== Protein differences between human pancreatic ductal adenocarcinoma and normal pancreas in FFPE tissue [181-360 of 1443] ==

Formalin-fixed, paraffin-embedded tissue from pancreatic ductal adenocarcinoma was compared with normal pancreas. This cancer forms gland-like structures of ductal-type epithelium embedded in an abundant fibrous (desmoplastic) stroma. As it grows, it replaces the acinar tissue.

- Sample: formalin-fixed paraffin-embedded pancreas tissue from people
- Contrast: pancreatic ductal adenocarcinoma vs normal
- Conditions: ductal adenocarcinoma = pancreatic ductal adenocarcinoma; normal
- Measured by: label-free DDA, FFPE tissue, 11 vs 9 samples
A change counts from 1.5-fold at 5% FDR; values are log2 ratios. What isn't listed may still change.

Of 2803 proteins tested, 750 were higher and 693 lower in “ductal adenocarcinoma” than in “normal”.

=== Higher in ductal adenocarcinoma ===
symbol	name	log2 ratio	q
ITIH2	Inter-alpha-trypsin inhibitor heavy chain H2	+3.3	3e-05
FSCN1	Fascin	+3.3	4e-08
SLC2A1	Solute carrier family 2, facilitated glucose transporter member 1	+3.3	0.0008
STAT1	Signal transducer and activator of transcription 1-alpha/beta	+3.3	4e-08
NCEH1	Neutral cholesterol ester hydrolase 1	+3.2	1e-06
TGM2	Protein-glutamine gamma-glutamyltransferase 2	+3.2	1e-06
TAGLN	Transgelin	+3.2	3e-09
DNM1L	Dynamin-1-like protein	+3.2	4e-08
CNN1	Calponin-1	+3.2	8e-06
EFEMP1	EGF-containing fibulin-like extracellular matrix protein 1	+3.2	9e-06
TGFBI	Transforming growth factor-beta-induced protein ig-h3	+3.2	4e-10
H6PD	GDH/6PGL endoplasmic bifunctional protein	+3.1	3e-09
S100A11	Protein S100-A11	+3.1	2e-12
MYL9	Myosin regulatory light polypeptide 9	+3.1	5e-07
ASPN	Asporin	+3.1	2e-06
FLNA	Filamin-A	+3.1	1e-10
CAMP	Cathelicidin antimicrobial peptide	+3.0	0.03
MPO	Myeloperoxidase	+3.0	0.003
ISG15	Ubiquitin-like protein ISG15	+3.0	2e-05
LRP1	Prolow-density lipoprotein receptor-related protein 1	+3.0	3e-07
ACY1	Aminoacylase-1	+3.0	3e-05
MYH11	Myosin-11	+3.0	7e-05
ITGB2	Integrin beta	+3.0	0.003
IFI30	Gamma-interferon-inducible lysosomal thiol reductase	+3.0	9e-08
CAPG	Macrophage-capping protein	+2.9	4e-12
ITGA5	Integrin alpha-5	+2.9	0.001
AGR2	Anterior gradient protein 2 homolog	+2.9	3e-06
RCN3	Reticulocalbin-3	+2.9	3e-06
TRIM29	Tripartite motif-containing protein 29	+2.9	0.02
PCOLCE	Procollagen C-endopeptidase enhancer 1	+2.9	2e-06
MRC2	C-type mannose receptor 2	+2.9	4e-07
C4BPA	C4b-binding protein alpha chain	+2.9	0.0002
ANXA1	Annexin A1	+2.9	1e-08
KRT7	Keratin, type II cytoskeletal 7	+2.8	4e-07
SEC23A	Protein transport protein Sec23A	+2.8	6e-11
PKP3	Plakophilin-3	+2.8	0.001
LGALS3	Galectin	+2.8	6e-11
APOE	Apolipoprotein E	+2.8	9e-06
C8G	Complement component C8 gamma chain	+2.8	5e-05
FERMT3	Fermitin family homolog 3	+2.8	1e-05
S100A6	Protein S100-A6	+2.8	2e-08
PYGL	Glycogen phosphorylase, liver form	+2.8	6e-07
HLA-A	HLA class I histocompatibility antigen, A alpha chain	+2.8	3e-06
TUBB3	Tubulin beta-3 chain	+2.8	1e-09
LYZ	Lysozyme C	+2.8	0.0006
DPYSL3	Dihydropyrimidinase-related protein 3	+2.7	2e-09
CTSB	Cathepsin B	+2.7	2e-10
CNN2	Calponin-2	+2.7	5e-09
F2	Prothrombin	+2.7	1e-06
APOL2	Apolipoprotein L2	+2.7	7e-07
C1QB	Complement C1q subcomponent subunit B	+2.7	2e-06
MNDA	Myeloid cell nuclear differentiation antigen	+2.7	0.0004
TPM2	Tropomyosin beta chain	+2.6	5e-09
APOB	Apolipoprotein B-100	+2.6	0.003
DPP4	Dipeptidyl peptidase 4	+2.6	0.005
PML	Protein PML	+2.6	8e-09
MYH10	Myosin-10	+2.6	0.0002
EMILIN1	EMILIN-1	+2.6	2e-06
FKBP10	Peptidyl-prolyl cis-trans isomerase FKBP10	+2.6	2e-05
TPM4	Tropomyosin alpha-4 chain	+2.6	1e-10
BGN	Biglycan	+2.6	3e-07
PBXIP1	Pre-B-cell leukemia transcription factor-interacting protein 1	+2.6	5e-05
DBN1	Drebrin	+2.6	1e-05
NUCB1	Nucleobindin-1	+2.5	5e-08
CORO1A	Coronin-1A	+2.5	6e-07
TJP2		+2.5	0.0003
MYH14	Myosin-14	+2.5	1e-08
S100A4	Protein S100-A4	+2.5	9e-06
LCP1	Plastin-2	+2.4	4e-09
CFB	Complement factor B	+2.4	5e-06
PTGIS	Prostacyclin synthase	+2.4	0.0001
IGFBP7	Insulin-like growth factor-binding protein 7	+2.4	8e-10
NES	Nestin	+2.4	0.001
HRG	Histidine-rich glycoprotein	+2.4	1e-05
C9	Complement component C9	+2.4	8e-08
SUSD2	Sushi domain-containing protein 2	+2.4	0.008
GBP1	Guanylate-binding protein 1	+2.4	3e-05
AHNAK2	Protein AHNAK2	+2.4	4e-05
HCLS1	Hematopoietic lineage cell-specific protein	+2.4	5e-07
PLEC	Plectin	+2.4	9e-11
RNF213	E3 ubiquitin-protein ligase RNF213	+2.4	8e-05
MCM3	DNA replication licensing factor MCM3	+2.4	0.003
MYO1F	Unconventional myosin-If	+2.4	3e-05
SERPINB9	Serpin B9	+2.4	6e-06
MVP	Major vault protein	+2.4	1e-11
TPM1	Tropomyosin 1	+2.4	2e-05
OSTF1	Osteoclast-stimulating factor 1	+2.4	1e-09
HSPH1	Heat shock protein 105 kDa	+2.3	2e-10

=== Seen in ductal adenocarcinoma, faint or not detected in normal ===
gene	protein	replicates detected
GIPC1	PDZ domain-containing protein GIPC1	10/11
SDCBP2	Syntenin-2	9/11
TBXAS1	Thromboxane-A synthase	9/11
STAT2	Signal transducer and activator of transcription 2	11/11
RAP2B	Ras-related protein Rap-2b	9/11

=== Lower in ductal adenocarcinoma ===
gene	protein name	log2 ratio	q
PRDX4	Peroxiredoxin-4	-3.5	2e-13
NUPR1	Nuclear protein 1	-3.4	0.0004
ACSS1	Acetyl-coenzyme A synthetase 2-like, mitochondrial	-3.4	3e-07
CHID1	Chitinase domain-containing protein 1	-3.4	2e-11
SRPRA	Signal recognition particle receptor subunit alpha	-3.3	2e-07
ALDH1L1	Cytosolic 10-formyltetrahydrofolate dehydrogenase	-3.3	6e-07
Q86U75		-3.3	3e-08
AKR7A3	Aldo-keto reductase family 7 member A3	-3.3	4e-05
EPHX1	Epoxide hydrolase 1	-3.3	3e-13
CHDH	Choline dehydrogenase, mitochondrial	-3.2	8e-09
B4DMI7	Endosome/lysosome-associated apoptosis and autophagy regulator 1	-3.2	3e-07
ALG5	Dolichyl-phosphate beta-glucosyltransferase	-3.1	1e-07
UBA5	Ubiquitin-like modifier-activating enzyme 5	-3.1	2e-08
ACAT1	Acetyl-CoA acetyltransferase, mitochondrial	-3.1	7e-14
BCKDHA	2-oxoisovalerate dehydrogenase subunit alpha, mitochondrial	-3.0	3e-07
UTRN	Utrophin	-3.0	2e-06
NIBAN1	Protein Niban 1	-3.0	1e-10
CRELD2	Protein disulfide isomerase CRELD2	-3.0	1e-05
ALDH6A1	Methylmalonate-semialdehyde/malonate-semialdehyde dehydrogenase [acylating], mitochondrial	-2.9	2e-09
PABPC4	Polyadenylate-binding protein 4	-2.9	6e-09
SPCS1	Signal peptidase complex subunit 1	-2.9	7e-08
P4HB	Protein disulfide-isomerase	-2.9	3e-13
hCG_1639753		-2.8	0.001
ADH1B	All-trans-retinol dehydrogenase [NAD(+)] ADH1B	-2.8	4e-06
ANPEP	Aminopeptidase N	-2.8	0.0002
GIPC2	PDZ domain-containing protein GIPC2	-2.8	5e-08
SEL1L	Protein sel-1 homolog 1	-2.8	4e-09
FAM162A	Protein FAM162A	-2.7	9e-09
DNAJC3	DnaJ homolog subfamily C member 3	-2.7	2e-08
RPL22L1	Ribosomal protein eL22-like	-2.7	4e-05
RRBP1	Ribosome-binding protein 1	-2.7	4e-15
ALDH1A1	Aldehyde dehydrogenase 1A1	-2.7	2e-09
RBP1	Retinol-binding protein 1	-2.6	6e-06
SCLY	Selenocysteine lyase	-2.6	1e-05
BCAT2	Branched-chain-amino-acid aminotransferase, mitochondrial	-2.6	2e-07
SEC61G	Protein transport protein Sec61 subunit gamma	-2.6	2e-11
TMT1A	Thiol S-methyltransferase TMT1A	-2.6	5e-11
MCCC2	Methylcrotonoyl-CoA carboxylase beta chain, mitochondrial	-2.6	3e-07
GPHN	Gephyrin	-2.5	3e-08
SEC61B	Protein transport protein Sec61 subunit beta	-2.5	7e-07
SSR1	Translocon-associated protein subunit alpha	-2.5	4e-14
SEC61A1	Protein transport protein Sec61 subunit alpha isoform 1	-2.5	3e-11
COMTD1	Catechol O-methyltransferase domain-containing protein 1	-2.5	2e-06
UFSP2	Ufm1-specific protease 2	-2.5	5e-09
CYB5A	Cytochrome b5	-2.5	5e-12
SSR4	Translocon-associated protein subunit delta	-2.4	3e-13
SRPRB	Signal recognition particle receptor subunit beta	-2.4	9e-12
SMPDL3B	Acid sphingomyelinase-like phosphodiesterase 3b	-2.4	4e-05
ECI2	Enoyl-CoA delta isomerase 2	-2.4	3e-10
AMT	Aminomethyltransferase, mitochondrial	-2.4	2e-06
PCCA	Propionyl-CoA carboxylase alpha chain, mitochondrial	-2.4	7e-08
LMF2	Lipase maturation factor 2	-2.4	1e-05
SSR3	Translocon-associated protein subunit gamma	-2.3	3e-09
TBL2	Transducin beta-like protein 2	-2.3	3e-13
ALG2	Alpha-1,3/1,6-mannosyltransferase ALG2	-2.3	3e-09
LRRC59	Leucine-rich repeat-containing protein 59	-2.3	2e-11
COQ8A	Atypical kinase COQ8A, mitochondrial	-2.3	1e-06
FKBP2	Peptidyl-prolyl cis-trans isomerase FKBP2	-2.3	4e-12
SEC23B	Protein transport protein Sec23B	-2.3	1e-11
STT3A	Dolichyl-diphosphooligosaccharide--protein glycosyltransferase subunit STT3A	-2.2	2e-12
CELA2B	Chymotrypsin-like elastase family member 2B	-2.2	3e-05
XPNPEP1	Xaa-Pro aminopeptidase 1	-2.2	3e-13
ATP5ME	ATP synthase F(0) complex subunit e, mitochondrial	-2.2	9e-05
ACADM	Medium-chain specific acyl-CoA dehydrogenase, mitochondrial	-2.2	7e-08
SEC63	Translocation protein SEC63 homolog	-2.2	4e-11
SPCS2	Signal peptidase complex subunit 2	-2.2	3e-13
SLC25A22	Mitochondrial glutamate carrier 1	-2.1	4e-09
PYCR1	Pyrroline-5-carboxylate reductase 1, mitochondrial	-2.1	3e-05
PDIA4	Protein disulfide-isomerase A4	-2.1	4e-10
SYVN1	E3 ubiquitin-protein ligase synoviolin	-2.1	3e-07
ERLEC1	Endoplasmic reticulum lectin 1	-2.1	6e-09
HSPA5	Endoplasmic reticulum chaperone BiP	-2.1	7e-12
IQGAP2	Ras GTPase-activating-like protein IQGAP2	-2.1	6e-06
HDLBP	Vigilin	-2.1	4e-12
HIBCH	3-hydroxyisobutyryl-CoA hydrolase, mitochondrial	-2.1	4e-09
SND1	Staphylococcal nuclease domain-containing protein 1	-2.1	2e-12
DAD1	Dolichyl-diphosphooligosaccharide--protein glycosyltransferase subunit DAD1	-2.1	6e-11
ACADS	Short-chain specific acyl-CoA dehydrogenase, mitochondrial	-2.1	1e-05
RPL39P5/RPL39	Putative ribosomal protein eL39-like 5	-2.1	3e-08
PCK2	Phosphoenolpyruvate carboxykinase [GTP], mitochondrial	-2.0	1e-08
TRAM1	Translocating chain-associated membrane protein 1	-2.0	8e-12
PGM3	Phosphoacetylglucosamine mutase	-2.0	3e-13
ODR4	Protein odr-4 homolog	-2.0	1e-07
PEBP1	Phosphatidylethanolamine-binding protein 1	-2.0	2e-11
YARS1	Tyrosine--tRNA ligase, cytoplasmic	-2.0	2e-09
HYOU1	Hypoxia up-regulated protein 1	-2.0	6e-09
TMED3	Transmembrane emp24 domain-containing protein 3	-2.0	5e-08